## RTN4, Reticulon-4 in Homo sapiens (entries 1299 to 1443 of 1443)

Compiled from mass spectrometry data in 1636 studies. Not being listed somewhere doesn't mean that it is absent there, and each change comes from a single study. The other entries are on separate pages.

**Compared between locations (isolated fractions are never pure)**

• anion exchange late peak vs early peak — guanidine-HCl extracts of thoracic aortic aneurysm tissue from patients — 2.2x higher (n=3)
• heparin cation exchange peak vs protein extract — guanidine-HCl extracts of thoracic aortic aneurysm tissue from patients — 1.9x higher (n=4)
• EV-rich SEC fraction vs bulk protein SEC fraction — Homo sapiens ascites — 15x higher (n=12)
• blood outgrowth endothelial cells vs umbilical vein endothelial cells, both untreated — Homo sapiens — 2.7x higher (n=3)
• density fraction 4 (endo-lysosomal-enriched EVs) vs fraction 1 (plasma membrane-enriched EVs) — extracellular vesicles isolated by density gradient from postmortem brain tissue of individuals with Alzheimer's disease — 2.8x higher (n=8)
• density fraction 8 vs fraction 1 — extracellular vesicles isolated by density gradient from postmortem brain tissue of individuals with Alzheimer's disease — 2x higher (n=5)
• CAF secretome vs colorectal cancer cell secretome — Homo sapiens culture medium — 1.6x higher (n=9)
• cancer-associated fibroblasts vs cancer cell lines — Homo sapiens — 2.7x higher (n=3)
• membrane/organelle fraction vs cytosol, resting cells — Homo sapiens CD4+ T cells — 3.1x higher (n=3)
• isolated cerebral vessels vs bulk cortical tissue — cortical brain tissue of healthy adult humans — 4.2x lower (n=4)
• nucleus vs cytoplasm in mock-infected cells — Homo sapiens cultured cells — 7.7x lower (n=4)
• supermeres vs extracellular vesicle pellet, 2D culture — conditioned medium of human DiFi colorectal cancer cells — 8.5x lower (n=3)
• supermeres vs extracellular vesicle pellet, 3D culture — conditioned medium of human DiFi colorectal cancer cells — quantified only in EV pellet 3D (n=3)
• embryonic stem cells vs foreskin fibroblasts — Homo sapiens — 7x lower (n=3)
• fibroblasts vs embryonic stem cells — Homo sapiens — 3.1x higher (n=3)
• fibroblastic foci vs IPF alveoli — laser-capture microdissected formalin-fixed lung tissue from humans — 1.7x lower (n=12)
• fibroblasts vs iPSCs — Homo sapiens — 1.8x higher (n=3)
• foreskin fibroblasts vs H9 embryonic stem cells — Homo sapiens — 1.6x higher (n=3)
• foreskin fibroblasts vs HS980 embryonic stem cells — Homo sapiens — 1.8x higher (n=3)
• nuclear vs cytoplasmic fraction, mock-infected — Homo sapiens foreskin fibroblasts — 15x lower (n=3)
• HBMEC/ciB vs hCMEC/D3 plasma membrane — Homo sapiens plasma membrane — 2x lower (n=3)
• immortalized HCMEC/D3 cells vs primary HBMVEC — Homo sapiens — 1.6x higher (n=3)
• HCT116 vs HCT15 cells, both with BSA vehicle — Homo sapiens — 1.8x higher (n=6)
• microsomes vs cell lysate — human HEK293T cells expressing cleavable epitope-tagged REEP5 — 2.1x higher (n=3)
• microsomes vs cell lysate — human HEK293T cells expressing cleavable epitope-tagged SEC61b — 1.7x higher (n=3)
• HLE cells vs PH5CH hepatocytes — Homo sapiens — 1.8x higher (n=3)
• HT-29 cells vs iPSCs — Homo sapiens — 2.7x lower (n=3)
• Huh-7 Lunet hepatoma cells vs HEK293 cells — Homo sapiens — 2.4x higher (n=4)
• HUVECs vs iPSCs — Homo sapiens — 3.7x higher (n=3)
• hiPS cells vs HEK293 cells, both carrying inducible KRAB-dCas9 — Homo sapiens — 1.7x higher (n=3)
• KURAMOCHI vs OVSAHO cells — Homo sapiens — 1.9x higher (n=6)
• KURAMOCHI vs NIHOVCAR3 cells — Homo sapiens — 1.8x higher (n=6)
• KURAMOCHI vs CAOV3 cells — Homo sapiens — 1.9x lower (n=6)
• CD44-negative GLAST-negative oligodendrocyte-like cells vs CD44-positive GLAST-positive astrocyte-like cells — sorted cells of the IDH1-mutant astrocytoma-derived line LGG275 after growth factor withdrawal — 1.8x lower (n=3)
• liver sinusoidal endothelial cells vs hepatocytes — Homo sapiens — 2.4x lower (n=3)
• low-density vs normal-density neutrophils, both from G-CSF-treated donors — Homo sapiens — 1.5x lower (n=6)
• low-density vs normal-density neutrophils, both after surgery — Homo sapiens — 2.2x lower (n=4)
• MCF-7 vs HEK293 cells — Homo sapiens — 1.6x higher (n=3)
• MoVes vs small EVs — extracellular vesicles from human MDA-MB-231 breast cancer cells — 3.9x higher (n=3)
• monocytes vs CD8+ T cells — Homo sapiens — 4.3x higher (n=4)
• extracellular vesicle fraction vs soluble factor fraction — serum-free conditioned medium of human MRC5 lung fibroblasts — 7.9x higher (n=5)
• nucleus vs whole cell input — human neural stem cells — 2.2x lower (n=4)
• nucleus vs cytosol — human neural stem cells — 2.2x lower (n=4)
• hSYN1::dTomato+ neurons vs SOX2::EGFP+ progenitors at day 40 — Homo sapiens — 1.8x higher (n=3)
• hSYN1::dTomato+ neurons vs SOX2::EGFP+ progenitors at day 60 — Homo sapiens — 1.8x higher (n=3)
• hSYN1::dTomato+ neurons vs SOX2::EGFP+ progenitors at day 90 — Homo sapiens — 1.6x higher (n=3)
• hSYN1::dTomato+ neurons vs SOX2::EGFP+ progenitors at day 120 — Homo sapiens — 1.5x higher (n=3)
• islets vs exocrine tissue, non-pregnant — Homo sapiens — 1.6x higher (n=6)
• stroma vs tumor epithelium — Homo sapiens — 1.6x higher (n=15)
• PC3 vs 22RV1 cells, both vehicle controls in full medium — Homo sapiens — 13x higher (n=2)
• large EVs vs small EVs, both from non-demented controls — Homo sapiens prefrontal cortex — 6.9x lower (n=3, technical repeats)
• RKO cells vs iPSCs — Homo sapiens — 3x lower (n=3)
• SCC-25 cells vs HSC-6 cells — Homo sapiens — 2.2x higher (n=3)
• skull vs pelvis — Homo sapiens — 1.9x lower (n=15)
• small extracellular vesicles vs cell lysate — human SW480 colorectal cancer cells — quantified only in SW480 lysate (n=3)
• small membrane-bound remnants vs cell lysate — human SW480 colorectal cancer cells — 2.1x lower (n=3)
• large extracellular vesicles vs cell lysate — human SW620 colorectal cancer cells — 2.8x lower (n=3)
• white matter vs cortex in control brain — laser-microdissected formalin-fixed post-mortem human brain tissue — 2.1x higher (n=3)

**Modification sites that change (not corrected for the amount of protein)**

• K1179 acetylation (Q9NQC3): HDAC3 knockout with catalytically inactive HDAC3 vs wild type — human HAP1 cells — 1.4x higher (n=3)
• S107 phosphorylation (Q9NQC3): hypoxia and glucose deprivation vs normoxia and glucose-replete — human 5637 bladder cancer cells — 5x higher (n=3)
• S107 phosphorylation (Q9NQC3): CT45 siRNA vs control siRNA, carboplatin — human 59M ovarian cancer cells — 2.9x higher (n=4)
• S107 phosphorylation (Q9NQC3): 10% serum (10 min) vs untreated — human DLD-1 cells — 1.9x higher (n=4)
• S107 phosphorylation (Q9NQC3): MRTX1257 (72 h) vs DMSO — human NCI-H358 lung cancer cells — 1.9x lower (n=4)
• S107 phosphorylation (Q9NQC3): 10% serum (10 min) vs untreated — human HaCaT cells — 2.3x higher (n=4)
• S107 phosphorylation (Q9NQC3): Salmonella infection (30 min) vs uninfected — human HCT116 cells — 3x higher (n=3)
• S107 phosphorylation (Q9NQC3): Salmonella infection for 2 h vs 30 min — human HCT116 cells — 2.2x lower (n=3)
• S107 phosphorylation (Q9NQC3): USP7 inhibitor (2 h) vs untreated — human retinal pigment epithelial cells — 2.1x higher (n=3)
• S107 phosphorylation (Q9NQC3): USP7 inhibitor (4 h) vs untreated — human retinal pigment epithelial cells — 2.5x higher (n=2)
• S107 phosphorylation (Q9NQC3): okadaic acid vs untreated — human retinal pigment epithelial cells — 2.6x higher (n=3)
• S107 phosphorylation (Q9NQC3): SCF (8 min) vs untreated — human skin-derived mast cells cultured from skin — 2.4x higher (n=3)
• S107 phosphorylation (Q9NQC3): SCF (30 min) vs untreated — human skin-derived mast cells cultured from skin — 2.9x higher (n=3)
• S107 phosphorylation (Q9NQC3): SCF (8 min) vs untreated — human skin-derived mast cells cultured from foreskin tissue — 2.4x higher (n=3)
• S107 phosphorylation (Q9NQC3): SCF (30 min) vs untreated — human skin-derived mast cells cultured from foreskin tissue — 2.9x higher (n=3)
• S107 phosphorylation (Q9NQC3): 4 days vs 0 min of differentiation — human pluripotent stem cells differentiating into cerebral organoids — 1.6x higher (n=4)
• S107 phosphorylation (Q9NQC3): lipid-tethered Siglec-9 glycopolypeptide vs vehicle, both with LPS for 5 min — CMAS knockout THP-1 macrophages stimulated with LPS — 2.9x higher (n=3)
• S11 phosphorylation (Q9NQC3): vvDD-IL2 vaccinia virus infection vs mock — human PANC-1 pancreatic carcinoma cells — 1.3x higher (n=4)
• S11 phosphorylation (Q9NQC3): DYRK1B-SFB overexpression (doxycycline, 36 h) vs DYRK1B control line — human RPE1 epithelial cells — 1.8x lower (n=2)
• S11 phosphorylation (Q9NQC3): SCF (30 min) vs untreated — human skin-derived mast cells cultured from skin — quantified only in SCF 30 min (n=3)
• S11 phosphorylation (Q9NQC3): SCF (30 min) vs untreated — human skin-derived mast cells cultured from foreskin tissue — quantified only in SCF 30 min (n=3)
• S111 phosphorylation (Q9NQC3): 30 min anti-IgM stimulation vs unstimulated, both with DMSO solvent — human BL-2 Burkitt lymphoma cells — 1.3x higher (n=2)
• S111 phosphorylation (Q9NQC3): USP7 inhibitor (2 h) vs untreated — human retinal pigment epithelial cells — 2.8x higher (n=3)
• S111 phosphorylation (Q9NQC3): USP7 inhibitor (4 h) vs untreated — human retinal pigment epithelial cells — 4x higher (n=2)
• S111 phosphorylation (Q9NQC3): okadaic acid vs untreated — human retinal pigment epithelial cells — 4.1x higher (n=3)
• S111 phosphorylation (Q9NQC3): lipid-tethered Siglec-9 glycopolypeptide vs vehicle, both with LPS for 5 min — CMAS knockout THP-1 macrophages stimulated with LPS — 2.3x higher (n=3)
• S12 phosphorylation (Q9NQC3): vvDD-IL2 vaccinia virus infection vs mock — human PANC-1 pancreatic carcinoma cells — 1.6x higher (n=4)
• S12 phosphorylation (Q9NQC3): 2 µM rosiglitazone vs solvent control — differentiated human SGBS adipocytes at day 12 — 3.7x higher (n=4)
• S12 phosphorylation (Q9NQC3): differentiated adipocytes (solvent) vs preadipocytes — differentiated human SGBS adipocytes at day 12 vs human SGBS preadipocytes — 2.5x higher (n=4)
• S121 phosphorylation (Q9NQC3): 10% serum (10 min) vs untreated — human BT-474 cells — 1.6x higher (n=4)
• S121 phosphorylation (Q9NQC3): 10% serum (10 min) vs untreated — human cardiac myocytes (HCM) in culture — 1.8x higher (n=4)
• S121 phosphorylation (Q9NQC3): 10% serum (10 min) vs untreated — human DLD-1 cells — 2x higher (n=4)
• S121 phosphorylation (Q9NQC3): MRTX1257 (24 h) vs DMSO — human MIA PaCa-2 pancreatic cancer cells — 1.5x lower (n=4)
• S121 phosphorylation (Q9NQC3): DYRK1A(WT)-SFB overexpression vs parental — human RPE-1 retinal pigment epithelial cells — 3.7x higher (n=4)
• S121 phosphorylation (Q9NQC3): kinase-dead DYRK1A(K188R)-SFB vs wild-type DYRK1A-SFB overexpression — human RPE-1 retinal pigment epithelial cells — 2.6x lower (n=4)
• S121 phosphorylation (Q9NQC3): SCF (30 min) vs untreated — human skin-derived mast cells cultured from skin — quantified only in SCF 30 min (n=3)
• S121 phosphorylation (Q9NQC3): SCF (30 min) vs untreated — human skin-derived mast cells cultured from foreskin tissue — quantified only in SCF 30 min (n=3)
• S121 phosphorylation (Q9NQC3): trametinib (1 µM, 2 h) vs DMSO — human WM239a melanoma cells stably expressing BRAF V600E — 2.7x lower (n=4)
• S124 phosphorylation (Q9NQC3): 10% serum (10 min) vs untreated — human DLD-1 cells — 36x lower (n=4)
• S13 phosphorylation (Q9NQC3): USP7 inhibitor (4 h) vs untreated — human retinal pigment epithelial cells — 1.5x higher (n=2)
• S13 phosphorylation (Q9NQC3): okadaic acid vs untreated — human retinal pigment epithelial cells — 2.1x higher (n=3)
• S15 phosphorylation (Q9NQC3): osimertinib-resistant AZR3 vs sensitive parental, both treated with 50 nM osimertinib for 1 h — human H1975 lung adenocarcinoma cells — 2x lower (n=3)
• S15 phosphorylation (Q9NQC3): osimertinib-resistant AZR4 vs sensitive parental, both treated with 50 nM osimertinib for 1 h — human H1975 lung adenocarcinoma cells — 2.2x lower (n=3)
• S15 phosphorylation (Q9NQC3): calcium ionophore-derived EVs (30 min) vs PBS — human HMEC-1 microvascular endothelial cells — 1.5x lower (n=3)
• S15 phosphorylation (Q9NQC3): 2 µM rosiglitazone vs solvent control — differentiated human SGBS adipocytes at day 12 — 5.9x higher (n=4)
• S15 phosphorylation (Q9NQC3): 4 days vs 0 min of differentiation — human pluripotent stem cells differentiating into cerebral organoids — 1.3x lower (n=4)
• S15 phosphorylation (Q9NQC3): 10 µM ALGERNON (72 h) vs untreated — human U251 glioblastoma cells — 1.8x higher (n=4)
• S150 phosphorylation (Q9NQC3): 2 µM rosiglitazone vs solvent control — differentiated human SGBS adipocytes at day 12 — 7.6x higher (n=4)
• S152 phosphorylation (Q9NQC3): 10% serum (10 min) vs untreated — human ML-1 cells — 570x lower (n=4)
• S152 phosphorylation (Q9NQC3): 2 µM rosiglitazone vs solvent control — differentiated human SGBS adipocytes at day 12 — 5.3x higher (n=4)
• S181 phosphorylation (Q9NQC3): 30 min anti-IgM stimulation vs unstimulated, both with DMSO solvent — human BL-2 Burkitt lymphoma cells — 2x higher (n=2)
• S181 phosphorylation (Q9NQC3): CRP-XL (10 µg/ml, 5 min) vs resting — washed blood platelets from healthy adult volunteers — 1.6x lower (n=5)
• S181 phosphorylation (Q9NQC3): MRTX1257 (72 h) vs DMSO — human NCI-H358 lung cancer cells — 1.3x lower (n=4)
• S181 phosphorylation (Q9NQC3): 2 µM rosiglitazone vs solvent control — differentiated human SGBS adipocytes at day 12 — 9.6x higher (n=4)
• S182 phosphorylation (Q9NQC3): 10% serum (10 min) vs untreated — human DLD-1 cells — 630x higher (n=4)
• S182 phosphorylation (Q9NQC3): 10% serum (10 min) vs untreated — human ML-1 cells — 9.2x higher (n=4)
• S182 phosphorylation (Q9NQC3): 2 µM rosiglitazone vs solvent control — differentiated human SGBS adipocytes at day 12 — 15x higher (n=4)
• S184 phosphorylation (Q9NQC3): DYRK1A(WT)-SFB overexpression vs parental — human RPE-1 retinal pigment epithelial cells — 1.8x higher (n=4)
• S184 phosphorylation (Q9NQC3): kinase-dead DYRK1A(K188R)-SFB vs wild-type DYRK1A-SFB overexpression — human RPE-1 retinal pigment epithelial cells — 2.5x lower (n=4)
• S184 phosphorylation (Q9NQC3): 2 µM rosiglitazone vs solvent control — differentiated human SGBS adipocytes at day 12 — 2x higher (n=4)
• S64 phosphorylation (Q9NQC3): vvDD-IL2 vaccinia virus infection vs mock — human PANC-1 pancreatic carcinoma cells — 1.6x higher (n=4)
• S7 phosphorylation (Q9NQC3): hypoxia and glucose deprivation vs normoxia and glucose-replete — human 5637 bladder cancer cells — 3.6x lower (n=3)
• S7 phosphorylation (Q9NQC3): 30 min anti-IgM stimulation vs unstimulated, both with DMSO solvent — human BL-2 Burkitt lymphoma cells — 1.6x higher (n=2)
• S7 phosphorylation (Q9NQC3): Salmonella infection (2 h) vs uninfected — human HCT116 cells — 2.1x lower (n=3)
• S7 phosphorylation (Q9NQC3): cisplatin for 24 h vs untreated, V5 control cells — human OVCAR5 ovarian cancer cells — 1.6x higher (n=4)
• S7 phosphorylation (Q9NQC3): vvDD-IL2 vaccinia virus infection vs mock — human PANC-1 pancreatic carcinoma cells — 1.8x higher (n=4)
• S7 phosphorylation (Q9NQC3): USP7 inhibitor (2 h) vs untreated — human retinal pigment epithelial cells — 1.5x higher (n=3)
• S7 phosphorylation (Q9NQC3): USP7 inhibitor (4 h) vs untreated — human retinal pigment epithelial cells — 1.7x higher (n=2)
• S7 phosphorylation (Q9NQC3): okadaic acid vs untreated — human retinal pigment epithelial cells — 3x higher (n=3)
• S7 phosphorylation (Q9NQC3): SCF (8 min) vs untreated — human skin-derived mast cells cultured from skin — 12x higher (n=3)
• S7 phosphorylation (Q9NQC3): SCF (30 min) vs untreated — human skin-derived mast cells cultured from skin — 21x higher (n=3)
• S7 phosphorylation (Q9NQC3): SCF (8 min) vs untreated — human skin-derived mast cells cultured from foreskin tissue — 12x higher (n=3)
• S7 phosphorylation (Q9NQC3): SCF (30 min) vs untreated — human skin-derived mast cells cultured from foreskin tissue — 21x higher (n=3)
• S7 phosphorylation (Q9NQC3): LB-100 (4 µM, 12 h) vs untreated — human SW-480 colorectal adenocarcinoma cells — 3.7x higher (n=4)
• S7 phosphorylation (Q9NQC3): hypoxia and glucose deprivation vs normoxia and glucose-replete — human T24 bladder cancer cells — 2.4x lower (n=3)
• S7 phosphorylation (Q9NQC3): lipid-tethered Siglec-9 glycopolypeptide vs vehicle, both with LPS for 5 min — CMAS knockout THP-1 macrophages stimulated with LPS — 1.3x higher (n=3)
• S7 phosphorylation (Q9NQC3): 10 µM ALGERNON (72 h) vs untreated — human U251 glioblastoma cells — 1.9x higher (n=4)
• S806 phosphorylation (Q9NQC3): 10% serum (10 min) vs untreated — human cardiac myocytes (HCM) in culture — 1.6x higher (n=4)
• S806 phosphorylation (Q9NQC3): 10% serum (10 min) vs untreated — human ML-1 cells — 4.6x higher (n=4)
• S933 phosphorylation (Q9NQC3): 30 min anti-IgM stimulation vs unstimulated, both with DMSO solvent — human BL-2 Burkitt lymphoma cells — 2.2x higher (n=2)
• S991 phosphorylation (Q9NQC3): MRTX1257 (24 h) vs DMSO — human NCI-H358 lung cancer cells — 1.5x lower (n=4)
• S991 phosphorylation (Q9NQC3): MRTX1257 (72 h) vs DMSO — human NCI-H358 lung cancer cells — 2.2x lower (n=4)
• S991 phosphorylation (Q9NQC3): 8 days vs 0 min of differentiation — human pluripotent stem cells differentiating into cerebral organoids — 5.1x higher (n=4)
• S993 phosphorylation (Q9NQC3): 10% serum (10 min) vs untreated — human BT-474 cells — 6.9x higher (n=4)
• T172 phosphorylation (Q9NQC3): 10% serum (10 min) vs untreated — human cardiac myocytes (HCM) in culture — 3.3x higher (n=4)
• T188 phosphorylation (Q9NQC3): CRP-XL (10 µg/ml, 5 min) vs resting — washed blood platelets from healthy adult volunteers — 1.4x lower (n=5)
• T856 and/or T858 phosphorylation (Q9NQC3): 2 µM rosiglitazone vs solvent control — differentiated human SGBS adipocytes at day 12 — quantified only in rosiglitazone (n=4)